## Arabidopsis thaliana GSTU25 (Glutathione S-transferase U25)

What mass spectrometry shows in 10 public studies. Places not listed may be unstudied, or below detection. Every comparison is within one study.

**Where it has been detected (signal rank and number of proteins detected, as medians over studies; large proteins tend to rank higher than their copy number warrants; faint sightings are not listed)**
• root [no. 1700 of 6600 (5 studies, 680 to 2500)]

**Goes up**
• proUBQ10::sfGFP-MfnG (OMY-producing) vs wild type, in roots of 14-day-old Arabidopsis thaliana seedlings grown on MS Gelzan plates: 2.8x (n=3)
• 72 h white light vs 0 h (etiolated), in whole seedlings of Arabidopsis thaliana Col-0 grown 3 days in the dark: 1.6x (n=3)
• 96 h white light vs 0 h (etiolated), in whole seedlings of Arabidopsis thaliana Col-0 grown 3 days in the dark: 1.7x (n=3)
• bpg2 mutant with heterozygous uS10c deletion vs wild type, in 3-day-old Arabidopsis thaliana seedlings: 2.1x (n=3)
• 150 mM NaCl for 2 days vs untreated, in Col-0, in seedlings of Arabidopsis thaliana Col-0: 2.2x (n=3)
• carbon starvation vs control with carbon, in Arabidopsis thaliana Col-0 plants: 1.7x (n=4)
• nitrogen starvation vs control with nitrogen, in Arabidopsis thaliana Col-0 plants: 5.1x (n=4)
• nitrogen starvation vs control with nitrogen, in atg5 knockout, in Arabidopsis thaliana plants: 1.9x (n=4)
• nitrogen starvation vs control with nitrogen, in atg7 knockout, in Arabidopsis thaliana plants: 2.3x (n=4)
• nitrogen starvation vs control with nitrogen, in atg8 nine-gene mutant, in Arabidopsis thaliana plants: 2.8x (n=4)

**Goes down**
• 10 mM KNO3 vs 1 mM KNO3, in Col-0 wild type, in roots of 11-day-old Arabidopsis thaliana seedlings: 1.5x (n=4)
• 10 mM KNO3 vs 1 mM KNO3, in anac mutant, in roots of 11-day-old Arabidopsis thaliana seedlings: 1.6x (n=3)
• var1-1 mutant vs wild type, under cold stress at 12 °C, in whole Arabidopsis thaliana plants: 6.8x (n=3)